Mus musculus Eukaryotic translation initiation factor 3 subunit A (Eif3a) (entries 1 to 269 of 539)

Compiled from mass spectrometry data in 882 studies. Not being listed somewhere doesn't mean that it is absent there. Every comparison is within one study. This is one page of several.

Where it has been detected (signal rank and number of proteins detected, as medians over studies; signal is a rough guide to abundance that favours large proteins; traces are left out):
- MH22a cells — no. 11 of 6300 (1 study)
- activated CD4+ T cells — no. 14 of 4600 (2 studies, 14 to 15)
- induced regulatory T cells — no. 16 of 3800 (1 study)
- reticulocytes — no. 17 of 2000 (1 study)
- T-cell blasts — no. 30 of 4100 (1 study)
- NSC-34 cells — no. 41 of 6300 (1 study)
- lymph node T cells — no. 60 of 7000 (1 study)
- B16-F10 cells — no. 62 of 7400 (1 study)
- embryo head — no. 66 of 7400 (1 study)
- B16 cells — no. 59 of 5600 (1 study)
- spinal cord neural stem cells — no. 59 of 5400 (1 study)
- activated B cells — no. 74 of 7800 (2 studies, 22 to 130)
- N9 microglia — no. 69 of 6300 (1 study)
- Th2 cells — no. 78 of 7200 (2 studies, 34 to 120)
- skin fibroblasts — no. 72 of 5400 (1 study)
- KPK cells — no. 61 of 3700 (1 study)
- kidney medullary cells — no. 67 of 4200 (1 study)
- somites — no. 90 of 7500 (1 study)
- LLC cells — no. 79 of 5500 (1 study)
- Hoxb8-FL cells — no. 55 of 2600 (1 study)
- naive CD4+ T cells — no. 64 of 3500 (4 studies, 13 to 230)
- anterior presomitic mesoderm — no. 96 of 7500 (1 study)
- posterior presomitic mesoderm — no. 99 of 7400 (1 study)
- cardiac endothelial cells — no. 55 of 2100 (1 study)
- dendritic cells — no. 30 of 560 (1 study)
- KP-1 cells — no. 78 of 3600 (1 study)
- blood progenitor cells — no. 120 of 8300 (1 study)
- fibroblasts — no. 100 of 6400 (2 studies, 72 to 140)
- muscle satellite cells — no. 70 of 2700 (1 study)
- Ba/F3 cells — no. 99 of 4900 (3 studies, 69 to 120)
- ML-1 cells — no. 120 of 7000 (1 study)
- spermatogonia — no. 120 of 5900 (2 studies, 66 to 160)
- activated splenocytes — no. 110 of 5000 (1 study)
- head — no. 120 of 5800 (1 study)
- cytotoxic T cells — no. 130 of 6600 (5 studies, 120 to 190)
- gastruloids — no. 120 of 5000 (1 study)
- neocortex — no. 120 of 5100 (1 study)
- submandibular gland — no. 110 of 3900 (1 study)
- AML cells — no. 140 of 5600 (1 study)
- alveolar type 2 cells — no. 120 of 3700 (1 study)
- proximal colon — no. 150 of 5900 (1 study)
- LM3 cells — no. 150 of 5800 (1 study)
- lung tumor — no. 140 of 5000 (2 studies, 130 to 150)
- distal colon — no. 160 of 6000 (1 study)
- preosteoclasts — no. 150 of 5600 (1 study)
- lens fiber cells — no. 99 of 2300 (1 study)
- cortical neurons (Mus musculus with West Nile virus) — no. 150 of 4800 (1 study)
- lens — no. 120 of 3100 (2 studies, 83 to 160)
- Th17 cells — no. 150 of 4600 (2 studies, 75 to 220)
- CLU177 cells — no. 140 of 4100 (1 study)
- lineage-negative bone marrow cells — no. 140 of 4000 (1 study)
- MutuDC cells — no. 180 of 6400 (1 study)
- lung tumor-derived cells — no. 97 of 1800 (1 study)
- diaphragm — no. 180 of 6100 (1 study)
- spinal cord stem cell cultures — no. 160 of 4900 (1 study)
- forebrain — no. 200 of 7600 (1 study)
- lung fibroblasts — no. 200 of 7100 (1 study)
- neural progenitor cells — no. 120 of 2400 (3 studies, 91 to 270)
- bone marrow monocytes — no. 150 of 4100 (1 study)
- osteoclasts — no. 140 of 3400 (1 study)
- MPC3 cells — no. 120 of 2500 (1 study)
- blood basophils — no. 160 of 3700 (1 study)
- bone marrow inflammatory monocytes — no. 220 of 6700 (1 study)
- glomeruli — no. 260 of 9700 (1 study)
- liver sinusoidal endothelial cells — no. 220 of 6500 (1 study)
- spermatocytes — no. 240 of 7000 (1 study)
- CGR8 cells — no. 220 of 6000 (1 study)
- mIMCD-3 cells — no. 210 of 5100 (2 studies, 120 to 300)
- iKras PDAC cells — no. 210 of 5100 (1 study)
- immortalized macrophages — no. 170 of 3400 (2 studies, 130 to 220)
- lacrimal gland — no. 110 of 1500 (1 study)
- CD8+ T cells — no. 240 of 6500 (15 studies, middle half 110 to 450)
- pericytes — no. 220 of 5000 (1 study)
- bone marrow pro/pre-B cells — no. 200 of 4200 (1 study)
- blastocyst — no. 200 of 4200 (5 studies, 180 to 550)
- bEnd.3 cells — no. 230 of 5300 (2 studies, 220 to 240)
- NIH-3T3 cells — no. 220 of 4300 (9 studies, middle half 170 to 250)
- bone marrow neutrophils — no. 210 of 3700 (4 studies, 160 to 530)
- Paneth cells (Mus musculus with Salmonella enterica) — no. 230 of 4600 (1 study)
- sublingual gland — no. 210 of 3900 (1 study)
- spleen T cells — no. 200 of 3300 (1 study)
- NCU10K cells — no. 210 of 3600 (1 study)
- gastric epithelial cells — no. 230 of 4400 (1 study)
- intestinal organoids — no. 240 of 4600 (3 studies, 210 to 370)
- Paneth cells — no. 240 of 4600 (1 study)
- primary myoblasts — no. 250 of 5000 (2 studies, 180 to 320)
- colon epithelium (Mus musculus with Citrobacter rodentium) — no. 280 of 6300 (1 study)
- spleen — no. 280 of 6300 (12 studies, middle half 170 to 450)
- small cell lung cancer cells — no. 280 of 5700 (1 study)
- tail tendon — no. 180 of 2300 (1 study)
- preCFU-E bone marrow progenitors — no. 250 of 4400 (1 study)
- cortical projection neurons — no. 140 of 1400 (1 study)
- lung adenocarcinoma cells — no. 290 of 5500 (1 study)
- E0771 cells — no. 300 of 6000 (1 study)
- spleen B cells — no. 300 of 5900 (2 studies, 260 to 340)
- reprogrammed hepatocytes — no. 240 of 3800 (1 study)
- preMegE bone marrow progenitors — no. 260 of 4200 (1 study)
- intestinal crypt (Paneth cell-enriched) — no. 130 of 1000 (1 study)
- embryonic stem cells — no. 290 of 4900 (26 studies, middle half 160 to 440)
- CD4+ T cells — no. 320 of 6100 (9 studies, middle half 230 to 410)
- T cells — no. 290 of 5100 (4 studies, 120 to 450)
- RAW264.7 cells — no. 260 of 3800 (6 studies, 140 to 460)
- type II pneumocytes — no. 170 of 1600 (1 study)
- BMA3.1A7 cells — no. 320 of 5500 (1 study)
- CT26 cells — no. 200 of 2100 (1 study)
- TtT/GF cells — no. 190 of 2000 (1 study)
- B cells — no. 330 of 6000 (3 studies, 78 to 440)
- pancreatic islets — no. 330 of 5700 (6 studies, 93 to 800)
- naive CD8+ T cells — no. 300 of 4700 (2 studies, 180 to 420)
- podocytes — no. 330 of 5500 (2 studies, 270 to 380)
- alveolar macrophages — no. 280 of 4000 (1 study)
- neural stem cells — no. 270 of 3600 (4 studies, 110 to 480)
- natural killer cells — no. 310 of 4600 (2 studies, 220 to 400)
- IMG microglial cells — no. 410 of 7700 (2 studies, 360 to 470)
- fetal liver HSPCs — no. 290 of 3800 (1 study)
- testis — no. 340 of 5200 (9 studies, middle half 310 to 650)
- granulosa cells — no. 280 of 3200 (1 study)
- dorsal root ganglion macrophages — no. 210 of 1900 (1 study)
- cortico-hippocampal neurons — no. 310 of 3800 (1 study)
- colon (Mus musculus with Citrobacter rodentium) — no. 340 of 4700 (1 study)
- liver endothelial cells — no. 320 of 4100 (1 study)
- pancreas — no. 350 of 4800 (4 studies, 33 to 470)
- embryonic fibroblasts — no. 360 of 4800 (26 studies, middle half 210 to 590)
- pluripotent stem cells — no. 430 of 7000 (1 study)
- mast cells — no. 420 of 6600 (1 study)
- immortalized bone marrow-derived macrophages — no. 350 of 4400 (5 studies, 140 to 520)
- C2C12 cells — no. 410 of 6100 (2 studies, 390 to 440)
- muscle — no. 310 of 3500 (3 studies, 280 to 320)
- MC3T3 cells — no. 120 of 480 (1 study)
- colon epithelial cells — no. 370 of 4700 (5 studies, 140 to 740)
- cardiac outflow tract — no. 430 of 6200 (1 study)
- cancer-associated fibroblasts — no. 400 of 5500 (1 study)
- hippocampal slice culture — no. 230 of 1800 (1 study)
- intestinal epithelial cells — no. 470 of 7300 (1 study)
- embryonic cerebral cortex — no. 430 of 6200 (2 studies, 400 to 470)
- Y1 cells — no. 320 of 3400 (1 study)
- prefrontal cortex — no. 420 of 5600 (4 studies, 280 to 1200)
- bone marrow — no. 380 of 4400 (4 studies, 310 to 520)
- activated T cells — no. 280 of 2300 (1 study)
- splenic CD4+ T cells — no. 240 of 1700 (1 study)
- back skin — no. 350 of 3600 (1 study)
- primary neurons — no. 560 of 9200 (1 study)
- glomerular endothelial cells — no. 370 of 4000 (1 study)
- embryo — no. 430 of 5400 (2 studies, 96 to 770)
- AML12 cells — no. 380 of 4100 (3 studies, 160 to 470)
- cortical cultures (Mus musculus with Human alphaherpesvirus 1) — no. 380 of 4100 (1 study)
- femur — no. 470 of 6200 (1 study)
- hepatocellular carcinoma tumor — no. 200 of 1100 (1 study)
- leukemia stem cells — no. 470 of 6100 (2 studies, 460 to 490)
- peritoneal exudate cells — no. 430 of 4700 (1 study)
- hematopoietic progenitor cells — no. 510 of 6600 (1 study)
- cortical cultures — no. 330 of 2700 (2 studies, 300 to 360)
- mesangial cells — no. 380 of 3500 (1 study)
- spinal cord macrophages — no. 590 of 8400 (1 study)
- cultured hippocampal neurons — no. 430 of 4400 (1 study)
- intestinal smooth muscle — no. 200 of 960 (1 study)
- MEF cells — no. 470 of 5100 (1 study)
- thymus — no. 580 of 7800 (3 studies, 180 to 910)
- dorsal root ganglion — no. 590 of 7900 (3 studies, 220 to 720)
- forearm bone — no. 530 of 6400 (1 study)
- RAW264.7 cells (Mus musculus with Streptococcus suis) — no. 360 of 2800 (1 study)
- cortical astrocytes — no. 420 of 3900 (2 studies, 73 to 770)
- forepaw — no. 400 of 3500 (1 study)
- J774A.1 cells — no. 390 of 3200 (2 studies, 260 to 520)
- Neuro-2a cells — no. 500 of 5200 (4 studies, 210 to 740)
- BV-2 cells — no. 540 of 6000 (5 studies, 160 to 670)
- morula — no. 280 of 1600 (3 studies, 270 to 350)
- pelvis — no. 550 of 6100 (1 study)
- Pfa1 cells — no. 460 of 4100 (1 study)
- late 2-cell embryo — no. 520 of 5200 (2 studies, 460 to 580)
- pre-B cells — no. 400 of 3000 (2 studies, 120 to 690)
- epididymal white adipose tissue — no. 510 of 4800 (5 studies, 240 to 2000)
- round spermatids — no. 580 of 6100 (2 studies, 220 to 930)
- late 1-cell embryo — no. 530 of 5200 (2 studies, 480 to 580)
- neuroblastoma tumor — no. 680 of 8200 (2 studies, 440 to 920)
- cortical neurons — no. 520 of 4900 (9 studies, middle half 290 to 730)
- Pfa1 embryonic fibroblasts — no. 330 of 1900 (1 study)
- mini-oocytes — no. 590 of 6000 (1 study)
- bone marrow-derived dendritic cells (Mus musculus with Murine coronavirus) — no. 390 of 2600 (1 study)
- ovary — no. 650 of 6900 (2 studies, 270 to 1000)
- EpH4 cells — no. 330 of 1800 (1 study)
- lung neutrophils — no. 500 of 4000 (2 studies, 440 to 570)
- C2C12 myotubes — no. 490 of 3700 (4 studies, 390 to 850)
- stomach — no. 710 of 7700 (3 studies, 620 to 900)
- tenocytes — no. 640 of 6200 (1 study)
- heart left ventricle — no. 440 of 2900 (7 studies, 280 to 550)
- Hoxb8 progenitor cells — no. 570 of 4800 (1 study)
- paw skin — no. 690 of 6900 (2 studies, 640 to 730)
- cortical thymic epithelial cells — no. 450 of 2900 (1 study)
- cecum — no. 540 of 4200 (1 study)
- calvaria — no. 560 of 4600 (1 study)
- MII oocytes — no. 600 of 5200 (3 studies, 500 to 820)
- cultured microglia — no. 710 of 7000 (1 study)
- abscess interface (Mus musculus with Staphylococcus aureus) — no. 400 of 2200 (1 study)
- colon — no. 500 of 3300 (12 studies, middle half 410 to 720)
- peritoneal mast cells — no. 590 of 4700 (1 study)
- RIL-175 cells — no. 380 of 1900 (1 study)
- hepatocytes — no. 550 of 3900 (5 studies, 150 to 1400)
- C2C12 myoblasts — no. 360 of 1700 (1 study)
- pancreatic epithelial cells — no. 650 of 5400 (1 study)
- MIN6 cells — no. 670 of 5600 (2 studies, 250 to 1100)
- hippocampal neurons — no. 770 of 7300 (2 studies, 570 to 970)
- muscle-tendon junction — no. 530 of 3400 (1 study)
- neural retina — no. 720 of 6200 (2 studies, 550 to 890)
- bone marrow-derived macrophages — no. 550 of 3600 (13 studies, middle half 320 to 750)
- quadriceps muscle — no. 520 of 3100 (3 studies, 380 to 640)
- macrophages — no. 680 of 5500 (2 studies, 620 to 750)
- cardiomyocytes — no. 400 of 1800 (3 studies, 380 to 700)
- muscle stem cells — no. 720 of 5900 (2 studies, 350 to 1100)
- γδT17 cells — no. 730 of 6100 (1 study)
- intestinal villus — no. 310 of 1000 (1 study)
- left atrium — no. 700 of 5300 (2 studies, 440 to 950)
- kidney glomerulus — no. 900 of 8800 (1 study)
- thalamus — no. 700 of 5200 (2 studies, 350 to 1000)
- bone marrow-derived dendritic cells — no. 520 of 2900 (2 studies, 390 to 650)
- pancreatic cancer organoids — no. 700 of 5100 (1 study)
- large intestine — no. 840 of 7300 (1 study)
- intestinal crypts — no. 610 of 3800 (2 studies, 570 to 640)
- right atrium — no. 730 of 5500 (2 studies, 480 to 990)
- pulmonary artery smooth muscle cells — no. 470 of 2200 (1 study)
- hepatoma cells — no. 920 of 8600 (1 study)
- forebrain excitatory neurons — no. 680 of 4700 (1 study)
- colonic mucus — no. 390 of 1500 (1 study)
- cerebral cortex — no. 680 of 4500 (15 studies, middle half 510 to 1100)
- Hoxb8-derived macrophages — no. 730 of 5100 (2 studies, 630 to 830)
- liver — no. 690 of 4500 (93 studies, middle half 380 to 970)
- small intestine — no. 740 of 5200 (3 studies, 280 to 750)
- jejunum — no. 690 of 4500 (4 studies, 390 to 3300)
- mammary tumor cells — no. 540 of 2800 (2 studies, 280 to 800)
- lung — no. 730 of 5000 (21 studies, middle half 420 to 970)
- nucleus pulposus — no. 680 of 4300 (1 study)
- pancreatic cancer cells — no. 880 of 7100 (1 study)
- kidney — no. 710 of 4600 (29 studies, middle half 500 to 1200)
- 8-cell embryo — no. 540 of 2400 (3 studies, 320 to 590)
- colon crypt stem cells — no. 440 of 1600 (1 study)
- LSK hematopoietic stem and progenitor cells — no. 430 of 1500 (1 study)
- monocytic MDSCs — no. 490 of 1900 (1 study)
- J774A.1 cells (Mus musculus with Mycobacterium smegmatis) — no. 240 of 430 (1 study)
- marginal zone B cells — no. 800 of 4900 (1 study)
- hippocampal CA pyramidal cell layer — no. 700 of 3800 (1 study)
- splenic marginal zone B cells — no. 800 of 4900 (1 study)
- peritoneal macrophages — no. 940 of 6800 (1 study)
- medial prefrontal cortex — no. 560 of 2400 (1 study)
- kidney tubules — no. 900 of 6100 (2 studies, 850 to 940)
- skin — no. 600 of 2600 (4 studies, 430 to 630)
- gonadal white adipocytes — no. 1000 of 7600 (1 study)
- subcutaneous adipose tissue — no. 920 of 6200 (2 studies, 98 to 1800)
- kidney (Mus musculus with Mouse kidney parvovirus) — no. 540 of 2100 (1 study)
- thoracic aorta — no. 1100 of 7900 (1 study)
- brain — no. 810 of 4700 (44 studies, middle half 430 to 1500)
- triceps brachii muscle — no. 530 of 2000 (1 study)
- dentate gyrus granule cell layer — no. 730 of 3700 (1 study)
- aortic root — no. 590 of 2400 (1 study)
- mixed forebrain culture — no. 690 of 3300 (1 study)
- kidney abscess (Mus musculus with Staphylococcus aureus) — no. 550 of 2100 (1 study)
- calvarial osteoblasts — no. 840 of 4800 (1 study)
- lymph node fibroblastic reticular cells — no. 640 of 2800 (1 study)
- colon absorptive progenitor cells — no. 500 of 1600 (1 study)
- soleus muscle — no. 830 of 4500 (6 studies, 680 to 1300)
- intestine — no. 960 of 6000 (4 studies, 110 to 1100)
- visceral adipose tissue — no. 990 of 6300 (2 studies, 98 to 1900)
- GT1-7 cells — no. 760 of 3700 (1 study)
- brain endothelial cells — no. 830 of 4300 (5 studies, 660 to 1500)
- cecal submucosal edema — no. 580 of 2100 (1 study)
- rectus femoris muscle — no. 670 of 2700 (1 study)
- suprachiasmatic nucleus — no. 500 of 1500 (1 study)
- microglia — no. 980 of 5600 (10 studies, middle half 710 to 1400)
- heart — no. 800 of 3600 (33 studies, middle half 490 to 1300)
- left ventricle — no. 920 of 4700 (6 studies, 400 to 1500)